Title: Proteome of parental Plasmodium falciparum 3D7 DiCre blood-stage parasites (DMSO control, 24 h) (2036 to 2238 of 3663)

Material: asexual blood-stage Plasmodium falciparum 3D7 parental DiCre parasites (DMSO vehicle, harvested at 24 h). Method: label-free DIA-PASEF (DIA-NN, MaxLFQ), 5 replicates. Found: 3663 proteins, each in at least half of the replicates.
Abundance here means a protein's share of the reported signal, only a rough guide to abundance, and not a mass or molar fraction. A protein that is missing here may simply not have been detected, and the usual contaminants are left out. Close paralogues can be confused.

PF3D7_1139800 (Uncharacterized protein) [Q8IHW8]: 40 ppm; PF3D7_0723600 (Proteasome assembly chaperone 4, putative) [Q8IBL7]: 40 ppm; PF3D7_1410300 (WD repeat-containing protein, putative) [Q8ILZ2]: 40 ppm; PF3D7_1121000 (Palmitoyltransferase) [Q8IIF7]: 40 ppm; PF3D7_0405100 (Protein transport protein Sec24B, putative) [C0H489]: 40 ppm; PF3D7_1463000 (Mediator of RNA polymerase II transcription subunit 20, putative) [Q8IKK5]: 40 ppm; PF3D7_1402700 (U2 snRNP-associated SURP motif-containing protein, putative) [A0A144A0W9]: 40 ppm; PF3D7_1104800 (Metabolite/drug transporter, putative) [Q8IIV4]: 40 ppm; PF3D7_0719400 (Uncharacterized protein) [Q8IBQ8]: 40 ppm; PF3D7_1405200 (Trafficking protein particle complex subunit) [Q8IM42]: 40 ppm; PF3D7_0925200 (Ribosomal RNA-processing protein 8) [Q8I2Q6]: 40 ppm; PF3D7_0218600 (Patatin-like phospholipase, putative) [O96266]: 40 ppm; PF3D7_0830600 (Plasmodium RESA N-terminal domain-containing protein) [Q8IBD2]: 40 ppm; PF3D7_0626400 (CRAL/TRIO domain-containing protein, putative) [C6KTA0]: 40 ppm.
SET1 (Putative histone-lysine N-methyltransferase 1) [C6KTD2]: 40 ppm; PF3D7_1308100 (CCAAT-binding transcription factor, putative) [Q8IEN4]: 40 ppm; PF3D7_1452200 (Aminomethyltransferase, putative) [Q8IKV4]: 40 ppm; PF3D7_1245800 (Epsin-like protein, putative) [Q8I4X4]: 40 ppm; PF3D7_1327700 (Regulator of nonsense transcripts 3B, putative) [A0A5K1K8T6]: 40 ppm; PF3D7_1132400 (Uncharacterized protein) [Q8II41]: 40 ppm; PF3D7_0204900 (2-methoxy-6-polyprenyl-1,4-benzoquinol methylase, mitochondrial) [O96145]: 40 ppm; PF3D7_1310400 (Uncharacterized protein) [Q8IEL1]: 40 ppm; PF3D7_1116100 (Serine esterase, putative) [C6S3F2]: 40 ppm; ZIPCO (Putative metal ion transporter ZIPCO) [Q8IJI1]: 40 ppm; DTD (D-aminoacyl-tRNA deacylase) [Q8IIS0]: 40 ppm; PF3D7_1025900 (Uncharacterized protein) [A0A143ZYA5]: 39 ppm; PF3D7_0715200 (Uncharacterized protein) [Q8IBU8]: 39 ppm; PF3D7_0510200 (peptidylprolyl isomerase) [Q8I402]: 39 ppm.
PF3D7_1123800 (Structural maintenance of chromosomes protein 5) [Q8IIC5]: 39 ppm; PF3D7_0619200 (Uncharacterized protein) [C6KT32]: 39 ppm; PF3D7_1326800 (Syntaxin, Qa-SNARE family) [C0H5E1]: 39 ppm; PF3D7_1347900 (Uncharacterized protein) [A0A5K1K9A2]: 39 ppm; PF3D7_0915900 (Uncharacterized protein) [Q8I2Z3]: 39 ppm; PF3D7_1357400 (DUF4211 domain-containing protein) [A0A5K1K8N6]: 39 ppm; PF3D7_1408900 (tRNA-dihydrouridine synthase) [Q8IM07]: 39 ppm; PF3D7_0722100 (Protein pelota homolog) [Q8I6Z3]: 39 ppm; PF3D7_0720500 (Uncharacterized protein) [C0H4N9]: 39 ppm; PF3D7_1358000 (Patatin-like phospholipase, putative) [A0A5K1K9G0]: 39 ppm; PF3D7_1123000 (SANT domain-containing protein) [Q8IID3]: 39 ppm; PF3D7_0926200 (Uncharacterized protein) [C0H562]: 39 ppm; PF3D7_1014900 (Uncharacterized protein) [Q8IJP6]: 39 ppm; PF3D7_1031600 (GYF domain-containing protein) [Q8IJ89]: 39 ppm.
PF3D7_0214800 (Uncharacterized protein) [O96228]: 39 ppm; PF3D7_1458700 (Exonuclease V, mitochondrial, putative) [Q8IKP4]: 39 ppm; PF3D7_0915100 (SUMO-conjugating enzyme UBC9) [Q8I301]: 39 ppm; PF3D7_1119900 (Protein transport protein SEC16, putative) [Q8IIG8]: 39 ppm; PF3D7_1472100 (Protein YIPF) [Q8IKB7]: 39 ppm; PF3D7_1432000 (Syntaxin, Qa-SNARE family) [Q8ILE4]: 39 ppm; MAL13P1.304 (Uncharacterized protein MAL13P1.304) [Q8ID94]: 39 ppm; PF3D7_1003100 (Uncharacterized protein) [C6S3C0]: 39 ppm; PF3D7_0109600 (Cold-shock protein, putative) [Q8I248]: 39 ppm; PF3D7_1420000 (Splicing factor 3B subunit 4, putative) [Q8ILQ0]: 39 ppm; PF3D7_1307300 (ATP-dependent RNA helicase) [Q8IEP2]: 39 ppm; PF3D7_0405500 (Uncharacterized protein) [Q8I1X4]: 39 ppm; PF3D7_1432500 (RNA methyltransferase, putative) [Q8ILD7]: 38 ppm; PF3D7_1443500 (Poly(A)-specific ribonuclease PARN, putative) [Q8IL36]: 38 ppm.
PF3D7_0916800 (Uncharacterized protein) [C0H541]: 38 ppm; PF3D7_0209200 (Exosome complex component MTR3, putative) [O96177]: 38 ppm; PF3D7_1420300 (DNL-type zinc finger protein) [Q8ILP7]: 38 ppm; PF3D7_1228400 (Uncharacterized protein) [Q8I5D4]: 38 ppm; PF3D7_1250000 (rRNA-processing protein FCF2, putative) [Q8I4T4]: 38 ppm; PF3D7_0217300 (AP complex subunit sigma) [O96254]: 38 ppm; PF3D7_1336000 (Uncharacterized protein) [Q8IDX1]: 38 ppm; PF3D7_0526800 (Uncharacterized protein) [Q8I3J7]: 38 ppm; PF3D7_1414600 (mRNA guanylyltransferase) [Q8I720]: 38 ppm; PF3D7_1351200 (Uncharacterized protein) [A0A5K1K9F9]: 38 ppm; PF3D7_1330000.1 (PITH domain-containing protein, putative) [Q8IE26]: 38 ppm; PF3D7_1443700 (Dephospho-CoA kinase, putative) [Q8IL34]: 38 ppm; PF3D7_0703300 (Uncharacterized protein) [Q8IC37]: 38 ppm; PF3D7_0106000 (BRCT domain-containing protein) [B9ZSI3]: 38 ppm.
PF3D7_0936300 (Ring-exported protein 3) [Q8I2F7]: 38 ppm; Q8IJM5: 38 ppm; PF3D7_1246300 (Clathrin adaptor domain-containing protein, putative) [Q8I4W9]: 38 ppm; PF3D7_0609700 (Uncharacterized protein) [C6KSU4]: 38 ppm; PF3D7_0322300 (O-acyltransferase) [O97295]: 38 ppm; PF3D7_1442500 (Geranylgeranyl transferase type-2 subunit alpha) [Q8IL46]: 38 ppm; PF3D7_0704100 (Basal complex transmembrane protein 2) [C0H4K4]: 38 ppm; PF3D7_1114100.2 (Rhomboid-like protease) [A0A143ZYK6]: 38 ppm; PF3D7_0612200 (Leucine-rich repeat protein) [C6KSW6]: 38 ppm; PF3D7_0410300 (Protein phosphatase PPM1, putative) [Q9U0I5]: 38 ppm; PF3D7_1420200 (Myosin-specific chaperone UNC, putative) [Q8ILP8]: 38 ppm; PF3D7_0919600 (Dolichyl-diphosphooligosaccharide--protein glycosyltransferase 48 kDa subunit) [Q8I2V7]: 37 ppm; PF3D7_0516800 (AP2 domain transcription factor AP2-O2, putative) [Q8I3U0]: 37 ppm; TRX3 (Thioredoxin 3) [Q4VWQ3]: 37 ppm.
PF3D7_0516000 (RAP protein, putative) [Q8I3U8]: 37 ppm; PF3D7_0216600 (MtN3-like protein) [O96245]: 37 ppm; PF3D7_1017500 (Myosin essential light chain ELC) [Q8IJM4]: 37 ppm; PF3D7_0405700 (histidinol-phosphate transaminase) [Q8I1X1]: 37 ppm; PF3D7_0724400 (Mitochondrial import inner membrane translocase subunit TIM14, putative) [Q8IBK8]: 37 ppm; PF3D7_1457500 (Vacuolar protein sorting-associated protein 4) [Q8IKQ5]: 37 ppm; PF3D7_1303800 (PI3K/PI4K catalytic domain-containing protein) [Q8IES7]: 37 ppm; PF3D7_0606000 (Uncharacterized protein) [C6KSQ8]: 37 ppm; PF3D7_0725000 (Exonuclease 1) [Q8IBK1]: 37 ppm; PF3D7_1024300 (ATP synthase-associated protein, putative) [Q8IJG2]: 37 ppm; PF3D7_1334100 (Origin recognition complex subunit 1) [A0A5K1K8V1]: 37 ppm; PF3D7_1208500 (Uncharacterized protein) [Q8I5W3]: 37 ppm, found in 4 of 5; PF3D7_1332700 (ATP-dependent RNA helicase DBP8, putative) [Q8IE01]: 37 ppm; PF3D7_0611000 (SNARE associated Golgi protein, putative) [C6KSV5]: 37 ppm.
PF3D7_1304400 (PUB domain-containing protein, putative) [Q8IES1]: 37 ppm; PF3D7_0704000 (Uncharacterized protein) [C0H4K3]: 37 ppm; PF3D7_1477500 (Plasmodium RESA N-terminal domain-containing protein) [Q8IK60]: 37 ppm; PF3D7_1101100 (Rifin) [Q8IIY5]: 37 ppm; PF3D7_0419700 (Apical merozoite protein) [Q8I1P1]: 37 ppm; PF3D7_0627100 (Ankyrin-repeat protein, putative) [C6KTA7]: 37 ppm; PF3D7_1439300 (Sad1/UNC domain-containing protein, putative) [Q8IL76]: 37 ppm; PF3D7_0531400 (Uncharacterized protein) [Q8I3F4]: 37 ppm; PF3D7_1428900 (Uncharacterized protein) [Q8ILH5]: 37 ppm; PF3D7_0208100.1 (C2 domain-containing protein) [O96168]: 37 ppm; PF3D7_1467500 (DNA/RNA-binding protein KIN17, putative) [Q8IKG2]: 37 ppm; PF3D7_1451700 (Calcineurin subunit B) [Q8IKV9]: 37 ppm; PF3D7_1348500 (TBC domain protein, putative) [Q8IDL4]: 36 ppm; PF3D7_0914000 (Pseudouridylate synthase, putative) [Q8I312]: 36 ppm.
PF3D7_1233900 (Sentrin-specific protease 1) [Q8I583]: 36 ppm; PF3D7_1440500 (Allantoicase, putative) [Q8IL65]: 36 ppm; Q8IJ32: 36 ppm; PF3D7_0803400 (DNA repair and recombination protein RAD54, putative) [Q8IAN4]: 36 ppm; PF3D7_0828900 (Uncharacterized protein) [Q8IBC0]: 36 ppm; PF3D7_0509800 (1-phosphatidylinositol 4-kinase) [Q8I406]: 36 ppm; PF3D7_1132600 (Pre-mRNA-splicing factor 38) [Q8II38]: 36 ppm; PF3D7_0829100 (Coiled-coil domain-containing protein 124, putative) [C0H4Y8]: 36 ppm; PF3D7_1100800 (Pfmc-2TM Maurer's cleft two transmembrane protein) [Q8IIY8]: 36 ppm; PF3D7_0223100 (Rifin) [O96292]: 36 ppm; PF3D7_0210300 (Monocarboxylate transporter, putative) [O96186]: 36 ppm; PF3D7_0423200 (BSD-domain protein, putative) [Q8IFN4]: 36 ppm; PF3D7_0918600 (DNA 3'-5' helicase) [Q8I2W7]: 36 ppm; PF3D7_0629600 (RNA-binding protein, putative) [C6KTD1]: 36 ppm.
PF3D7_1436800 (ATP-dependent Clp protease proteolytic subunit) [Q8IL98]: 36 ppm; PF3D7_1458900 (Golgi apparatus membrane protein TVP23 homolog) [Q8IKP2]: 36 ppm; PF3D7_1250600 (Translation initiation factor eIF2B subunit beta) [Q8I4S8]: 36 ppm; PF3D7_1021200 (Uncharacterized protein) [Q8IJJ1]: 36 ppm; PF3D7_0816200 (Vacuolar protein sorting-associated protein 2, putative) [Q8IAZ9]: 36 ppm; PF3D7_0205800 (PH domain-containing protein, putative) [C6S3B1]: 36 ppm; PF3D7_0924100 (Uncharacterized protein) [Q8I2R6]: 36 ppm; PF3D7_0416700 (CDGSH iron-sulfur domain-containing protein, putative) [C0H4A8]: 36 ppm; PF3D7_1353400 (Ran-binding protein, putative) [Q8IDG6]: 36 ppm; PF3D7_1246700 (General stress protein FMN-binding split barrel domain-containing protein) [Q8I4W5]: 36 ppm; PF3D7_0921600 (Tetratricopeptide repeat protein, putative) [Q8I2T7]: 36 ppm; PF3D7_0805600 (PAP2-like protein, putative) [A0A143ZY93]: 36 ppm; PF3D7_0708900 (Protein SCO1, putative) [Q8IC00]: 36 ppm; PF3D7_1328900 (PUB domain-containing protein, putative) [Q8IE48]: 36 ppm.
PF3D7_0708100 (DNA-directed RNA polymerases I, II, and III subunit RPABC5) [Q8IC08]: 35 ppm; PF3D7_1211300 (DNA helicase) [Q8I5T7]: 35 ppm; PF3D7_1307200 (DnaJ protein, putative) [Q8IEP3]: 35 ppm; PF3D7_0930400.2 (Zinc finger protein, putative) [A0A143ZVC5]: 35 ppm; PF3D7_1451500 (Pre-mRNA-splicing factor CWF18, putative) [Q8IKW1]: 35 ppm; PF3D7_0609400 (Mitochondrial cardiolipin synthase, putative) [C6KSU1]: 35 ppm; PF3D7_1466100 (Serine/threonine-protein phosphatase) [Q8IKH5]: 35 ppm; PF3D7_0813600 (Translation initiation factor SUI1, putative) [Q8IAX2]: 35 ppm; PF3D7_0524800 (Ubiquitin fusion degradation protein 1, putative) [Q8I3L7]: 35 ppm; PF3D7_0524300 (Uncharacterized protein) [Q8I3M2]: 35 ppm; PF3D7_1344300 (Zinc finger protein, putative) [C0H5H1]: 35 ppm; PF3D7_0111300 (P-loop containing nucleoside triphosphate hydrolase, putative) [Q8I233]: 35 ppm; PF3D7_0812600 (Ubiquitin-conjugating enzyme E2, putative) [Q8IAW2]: 35 ppm; PF3D7_0512900 (AKAP-like protein) [Q8I3X8]: 35 ppm.
PF3D7_1024500 (Uncharacterized protein) [Q8IJG0]: 35 ppm; PF3D7_1305400 (AAR2 protein, putative) [Q8IER1]: 35 ppm; PF3D7_0802600 (Adenylyl cyclase beta) [C0H4R1]: 35 ppm; PF3D7_1312800 (Uncharacterized protein) [Q8IEJ4]: 35 ppm; PF3D7_1313000 (Ubiquitin-like protein nedd8 homologue, putative) [Q8IEI4]: 35 ppm; PF3D7_0713400 (GPCR-like receptor SR25) [Q8IBW3]: 35 ppm; PF3D7_0812000 (Uncharacterized protein) [Q8IAV5]: 35 ppm; PF3D7_0703200 (Uncharacterized protein) [Q8IC38]: 35 ppm; PF3D7_1200500 (Rifin) [Q8I0E0]: 35 ppm; PF3D7_1451000 (Uncharacterized protein) [Q8IKW6]: 35 ppm; PF3D7_1209900 (ABC transporter B family member 7, putative) [Q8I5V0]: 34 ppm; PF3D7_0920100 (Chaperone, putative) [C0H546]: 34 ppm; PF3D7_1453900 (Uncharacterized protein) [Q8IKT9]: 34 ppm; PF3D7_1217500 (Uncharacterized protein) [Q8I5N3]: 34 ppm.
PF3D7_1365800 (Uncharacterized protein) [A0A5K1K961]: 34 ppm; PF3D7_1477300 (Uncharacterized protein) [Q8IK62]: 34 ppm; PF3D7_1126400 (Mediator of RNA polymerase II transcription subunit 21, putative) [Q8IIA0]: 34 ppm; PF3D7_1363600 (Uncharacterized protein) [A0A5K1K954]: 34 ppm; PF3D7_1105500 (Centrin-4) [Q8I714]: 34 ppm; PF3D7_1237400 (Hydrolase, putative) [Q8I549]: 34 ppm; PF3D7_0604100 (AP2 domain transcription factor) [C6KSN9]: 34 ppm; PF3D7_0720100 (Pre-rRNA-processing protein ESF2, putative) [Q8IBQ1]: 34 ppm; PF3D7_1202800 (DNA/RNA-binding protein, putative) [Q8I617]: 34 ppm; PF3D7_0215500 (CID domain-containing protein) [O96234]: 34 ppm; PF3D7_0111600 (Uncharacterized protein) [Q8I230]: 34 ppm; PF3D7_1360000 (ATP synthase-associated protein, putative) [A0A5K1K943]: 34 ppm; PF3D7_0709600 (Ribonucleases P/MRP protein subunit POP1, putative) [C0H4M3]: 34 ppm; ORC1 (Origin recognition complex subunit 1) [Q8I615]: 34 ppm.
PF3D7_1420900 (mannose-1-phosphate guanylyltransferase) [Q8ILP1]: 34 ppm; RAB5b (Ras-related protein Rab-5B) [Q76NM7]: 34 ppm; PF3D7_0922700 (Pre-mRNA-splicing factor 18) [Q8I2S9]: 34 ppm; PF3D7_0209100 (Patatin-like phospholipase, putative) [O96176]: 34 ppm; PF3D7_1349300 (Tyrosine kinase-like protein) [Q8IDK6]: 34 ppm; PF3D7_1238700 (BTB/POZ domain-containing protein, putative) [A0A144A4I8]: 34 ppm; PF3D7_1005100 (U3 small nucleolar RNA-associated protein 25, putative) [Q8IJY7]: 34 ppm; PF3D7_1337000 (Mitochondrial intermediate peptidase, putative) [A0A5K1K885]: 34 ppm; PF3D7_1018600 (tRNA(Phe) 7-[(3-amino-3-carboxypropyl)-4-demethylwyosine(37)-N(4)]-methyltransferase) [Q8IJL6]: 34 ppm; MCA2 (Metacaspase-2) [Q8IL84]: 34 ppm; PF3D7_1127400 (Uncharacterized protein) [Q8II89]: 34 ppm; PF3D7_1117500 (Tyrosine--tRNA ligase) [Q8IIJ2]: 34 ppm; PF3D7_0814300 (AAA family ATPase, putative) [Q8IAX9]: 33 ppm; PF3D7_0418300 (Uncharacterized protein) [Q8I1Q4]: 33 ppm.
PF3D7_1251200 (Coronin) [Q8I4S2]: 33 ppm; PF3D7_1135000.1 (PQ-loop repeat-containing protein) [Q8II14]: 33 ppm; PF3D7_0505600 (BCNT-C domain-containing protein) [Q8I446]: 33 ppm; PF3D7_0526100 (Uncharacterized protein) [Q8I3K4]: 33 ppm; PFE0100w (RING finger protein PFE0100w) [Q8I480]: 33 ppm; PF3D7_0524500 (Uncharacterized protein) [Q8I3M0]: 33 ppm; PF3D7_0711400 (Histone deacetylase complex subunit SAP18, putative) [Q8IBX6]: 33 ppm.